**SDC2 (Syndecan-2), Homo sapiens (entries 1 to 172 of 344)**

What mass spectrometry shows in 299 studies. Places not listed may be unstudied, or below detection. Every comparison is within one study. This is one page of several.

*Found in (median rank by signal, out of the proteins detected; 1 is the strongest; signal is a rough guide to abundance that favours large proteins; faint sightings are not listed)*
breast milk | rank 76 of 270 (2 studies, 16 to 140)
OVSAHO cells | rank 470 of 5000 (1 study)
IGROV1 cells | rank 900 of 5200 (1 study)
meningioma | rank 600 of 2100 (1 study)
KURAMOCHI cells | rank 1100 of 5100 (1 study)
CaOV3 cells | rank 1100 of 5000 (1 study)
Ewing sarcoma cells | rank 1400 of 7300 (1 study)
A2780 cells | rank 1200 of 4900 (1 study)
bone marrow stromal cells | rank 670 of 1600 (1 study)
urine | rank 620 of 1300 (6 studies, 490 to 970)
THP-1 cells (Homo sapiens with Mycobacterium marinum) | rank 980 of 3100 (1 study)
cerebrospinal fluid | rank 660 of 1200 (2 studies, 440 to 880)
PEO1 cells | rank 1600 of 6300 (1 study)
ERα-CALUX cells | rank 1500 of 4700 (1 study)
OV231 cells | rank 1900 of 7200 (1 study)
stem cell-derived islets | rank 1500 of 4700 (1 study)
NIH:OVCAR-3 cells | rank 1600 of 4900 (1 study)
dermal fibroblasts | rank 1800 of 5800 (5 studies, 670 to 3400)
olfactory bulb | rank 1400 of 3300 (1 study)
olfactory mucosa | rank 1400 of 3300 (1 study)
U-87 MG cells | rank 1300 of 2500 (1 study)
Hs 578T cells | rank 1900 of 5800 (1 study)
JJN-3 cells | rank 2400 of 8400 (1 study)
3D bone model | rank 1500 of 3300 (1 study)
iPSC-derived myoblasts | rank 2000 of 5700 (1 study)
1BR3-hTERT cells | rank 2300 of 7400 (1 study)
iPSC-derived astrocytes (Homo sapiens with JC polyomavirus) | rank 2300 of 7600 (1 study)
mitral valve | rank 1500 of 3000 (1 study)
ES-2 cells | rank 1900 of 4800 (1 study)
thoracic aorta | rank 2200 of 6800 (1 study)
iPSC-derived midbrain progenitor cells | rank 2200 of 6700 (1 study)
iPSC-derived midbrain dopaminergic neurons | rank 2300 of 6800 (2 studies, 2200 to 2400)
iPSC-derived retinal pigment epithelium | rank 2400 of 7600 (1 study)
soleus muscle | rank 1900 of 4700 (2 studies, 1600 to 2300)
aortic valve | rank 1800 of 3800 (1 study)
neural progenitor cells | rank 2500 of 7500 (2 studies, 2400 to 2600)
WI-38 cells | rank 1400 of 2500 (1 study)
muscle-tendon tissue | rank 1600 of 3000 (1 study)
meninges | rank 1400 of 2400 (1 study)
H4 cells | rank 2100 of 5100 (1 study)
bone marrow mesenchymal stromal cells | rank 2300 of 5800 (1 study)
pancreatic tumor | rank 2800 of 8200 (2 studies, 2400 to 3200)
SEM cells | rank 2800 of 8100 (1 study)
induced hepatocytes | rank 2400 of 5900 (1 study)
SK-OV-3 cells | rank 2200 of 4900 (2 studies, 1500 to 2900)
OVCAR-3 cells | rank 2900 of 8700 (2 studies, 1600 to 4300)
THP-1 macrophages | rank 2200 of 4800 (6 studies, 980 to 3800)
myotubes | rank 2200 of 4800 (1 study)
proximal tubular epithelial cells | rank 2600 of 6400 (1 study)
neural stem cells | rank 2900 of 8400 (2 studies, 1900 to 4000)
embryonic stem cells | rank 3100 of 9300 (2 studies)
coronary artery smooth muscle cells | rank 1900 of 3600 (2 studies, 1900 to 2000)
microglia | rank 2800 of 7200 (1 study)
temporal artery | rank 2100 of 4200 (1 study)
T-REx-293 cells | rank 3100 of 8900 (1 study)
RCC4 cells | rank 2600 of 6300 (1 study)
osteoblasts | rank 2800 of 7100 (1 study)
Ishikawa cells | rank 2800 of 6800 (1 study)
Caki-1 cells | rank 2000 of 3400 (1 study)
HepG2 cells | rank 3000 of 7700 (11 studies, middle half 2300 to 3300)
MRC-5 cells | rank 2700 of 5900 (1 study)
liver spheroids | rank 2700 of 5900 (1 study)
NB1 cells | rank 2900 of 6700 (1 study)
iPSC-derived neurons | rank 2800 of 6600 (3 studies, 2800 to 3000)
THP-1 cells | rank 2800 of 6100 (7 studies, 770 to 4200)
occipital artery | rank 2300 of 4200 (1 study)
iPSC-derived astrocytes | rank 3000 of 6900 (3 studies, 1500 to 4500)
iPSC-derived cardioids | rank 2500 of 4600 (1 study)
skin fibroblasts | rank 2300 of 4100 (3 studies, 2000 to 5700)
iPSC-derived cortical neurons | rank 2700 of 5500 (2 studies, 2600 to 2800)
cerebellum | rank 2200 of 3700 (1 study)
Huh7 cells (Homo sapiens with SARS coronavirus) | rank 3000 of 6500 (1 study)
TIG-3 cells | rank 3000 of 6700 (1 study)
LPS141 cells | rank 3000 of 6600 (1 study)
MRC-5 cells (Homo sapiens with Simian adenovirus Y25 with Severe acute respiratory syndrome coronavirus 2) | rank 2900 of 5900 (1 study)
monocyte-derived macrophages | rank 2700 of 5100 (4 studies, 1200 to 3500)
OV81.2 cells | rank 3200 of 7200 (1 study)
A673 cells | rank 2900 of 5900 (2 studies, 2700 to 3200)
kidney organoids | rank 2400 of 3800 (2 studies)
retinal pigment epithelium | rank 3300 of 7100 (1 study)
HEK293 cells | rank 3300 of 7200 (13 studies, middle half 3000 to 4700)
monocyte-derived mature dendritic cells | rank 2400 of 3900 (1 study)
OCI-AML3 cells | rank 2600 of 4300 (3 studies, 1400 to 3300)
foreskin fibroblasts | rank 3800 of 9000 (1 study)
neuroblastoma cells | rank 2500 of 3800 (1 study)
Hep3B2.1-7 cells | rank 3300 of 6600 (1 study)
mature monocyte-derived dendritic cells | rank 2500 of 3800 (1 study)
MDA-MB-231 cells | rank 3500 of 7000 (3 studies, 2400 to 4400)
left ventricle | rank 3400 of 6700 (2 studies, 2300 to 4600)
T47D cells | rank 3500 of 6900 (1 study)
iPSC-derived cardiomyocytes | rank 3400 of 6500 (3 studies, 3400 to 4800)
fibroblasts (Homo sapiens with Murine respirovirus) | rank 3600 of 7300 (1 study)
hepatic stellate cells | rank 3400 of 6400 (1 study)
liver | rank 3500 of 6600 (2 studies, 3400 to 3600)
giant cell tumor of bone cells | rank 3600 of 7000 (1 study)
synovial fibroblasts | rank 2800 of 4100 (2 studies, 1500 to 4100)
Huh7 cells | rank 3800 of 7500 (6 studies, 2200 to 4300)
ARPE-19 cells | rank 4000 of 8300 (1 study)
JHOC-5 cells | rank 3600 of 6900 (2 studies, 1600 to 5700)
GAMG cells | rank 3700 of 7000 (2 studies, 3200 to 4200)
hTERT RPE-1 cells | rank 3900 of 7800 (2 studies, 3800 to 4000)
induced neurons | rank 3900 of 7800 (2 studies, 2300 to 5600)
valve interstitial cells | rank 3900 of 7600 (1 study)
SaOS-2 cells | rank 3800 of 7000 (1 study)
MCF7 and T47D cells | rank 3900 of 7400 (1 study)
lentoid bodies | rank 4200 of 8700 (1 study)
iPSC-derived cardiac cells | rank 3800 of 6800 (1 study)
BE(2)-C cells | rank 3900 of 7400 (1 study)
midbrain organoids | rank 3600 of 6300 (1 study)
interventricular septum | rank 3400 of 5400 (1 study)
induced pluripotent stem cells | rank 4200 of 7900 (5 studies, 2800 to 5200)
SH-SY5Y cells | rank 4100 of 7500 (7 studies, 3300 to 5500)
iPSC-derived neural cells | rank 4300 of 8300 (1 study)
synovial membrane | rank 4000 of 7000 (1 study)
choroid plexus organoids | rank 3800 of 6300 (1 study)
U2OS cells | rank 4100 of 7200 (4 studies, 3600 to 5000)
osteosarcoma cells | rank 4100 of 7100 (1 study)
Jurkat cells | rank 4200 of 7500 (1 study)
fibroblasts | rank 4200 of 7500 (2 studies, 3600 to 4800)
cultured adipocytes | rank 3800 of 6000 (1 study)
tumor | rank 3900 of 6200 (1 study)
U251 cells | rank 3600 of 5400 (1 study)
astrocytes | rank 3700 of 5600 (1 study)
Huh7 cells (Homo sapiens with Severe acute respiratory syndrome coronavirus 2) | rank 4400 of 7600 (1 study)
HFF-1 cells | rank 4300 of 7200 (2 studies, 3200 to 5400)
astrocytes (Homo sapiens with Severe acute respiratory syndrome coronavirus 2) | rank 3800 of 5600 (1 study)
astrocytes (Homo sapiens with Human immunodeficiency virus 1 with Severe acute respiratory syndrome coronavirus 2) | rank 3800 of 5600 (1 study)
HEK293T cells | rank 4600 of 8300 (6 studies, 3600 to 6400)
mesangial cells | rank 4200 of 6800 (1 study)
pancreatic islets | rank 4300 of 6900 (1 study)
HAP1 cells | rank 4400 of 7100 (5 studies, 1900 to 5700)
glioma stem cells | rank 4800 of 8500 (2 studies, 4600 to 4900)
embryoid bodies | rank 5100 of 9500 (1 study)
breast tumor | rank 4400 of 6700 (1 study)
BT-549 cells | rank 4500 of 7000 (1 study)
Huh7 cells (Homo sapiens with MERS coronavirus) | rank 4500 of 6900 (1 study)
lung tumor | rank 4500 of 6800 (2 studies, 4200 to 4800)
liver metastasis | rank 4600 of 7000 (1 study)
exocrine pancreas | rank 4500 of 6700 (1 study)
kidney cortex | rank 4300 of 6200 (1 study)
Caco-2 cells (Homo sapiens with Severe acute respiratory syndrome coronavirus 2) | rank 4700 of 7400 (1 study)
OVCAR-8 cells | rank 4500 of 6600 (1 study)
Caco-2 cells | rank 4800 of 7400 (1 study)
HFFF-TERT fibroblasts (Homo sapiens with human cytomegalovirus) | rank 4800 of 7300 (1 study)
kidney tubular epithelial cells | rank 5400 of 9200 (1 study)
MOLM-13 cells | rank 4900 of 7600 (2 studies, 3300 to 6400)
mesenchymal stem cells | rank 4600 of 6800 (1 study)
cardiac organoids | rank 4600 of 6600 (1 study)
EBC-1 cells | rank 4800 of 7100 (1 study)
HT-1080 cells | rank 5400 of 8900 (1 study)
THP-1 macrophages (Homo sapiens with Vaccinia virus) | rank 4900 of 7200 (1 study)
WM239A cells | rank 4900 of 7200 (1 study)
lung | rank 5500 of 8800 (3 studies, 4000 to 5600)
A375 cells | rank 5400 of 8600 (2 studies, 4800 to 6100)
hippocampal graft (Homo sapiens with Mus musculus) | rank 5200 of 7600 (1 study)
iPSC-derived dopaminergic neurons | rank 6000 of 8800 (1 study)
prefrontal cortex | rank 5900 of 8500 (1 study)
ovarian tumor | rank 6300 of 8900 (1 study)

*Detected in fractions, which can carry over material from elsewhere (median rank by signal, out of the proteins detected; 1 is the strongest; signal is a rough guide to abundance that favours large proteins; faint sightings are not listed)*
bone marrow mesenchymal stromal cells, culture medium | rank 120 of 1900 (1 study)
pancreatic stellate cells, cell surface | rank 140 of 1800 (1 study)
ARPE-19 cells, extracellular vesicles | rank 140 of 1700 (1 study)
THP-1 cells, cell surface | rank 100 of 540 (1 study)
HF-TERT fibroblasts, cell surface (Homo sapiens with human cytomegalovirus) | rank 210 of 1700 (1 study)
iPSC-derived astrocytes, extracellular vesicles | rank 280 of 2700 (1 study)
stem cells from human exfoliated deciduous teeth, culture medium | rank 250 of 2100 (1 study)
PANC-1 cells, cell surface | rank 220 of 1400 (1 study)
SEM cells, cell surface | rank 300 of 2400 (1 study)
T128 cells, cell surface | rank 370 of 2800 (1 study)
mesenchymal stromal cells, extracellular vesicles | rank 330 of 2200 (1 study)
MCF10A cells, extracellular vesicles | rank 250 of 1000 (1 study)
MOLM-14 cells, extracellular vesicles | rank 430 of 2800 (1 study)
vascular smooth muscle cells, extracellular vesicles | rank 530 of 3900 (1 study)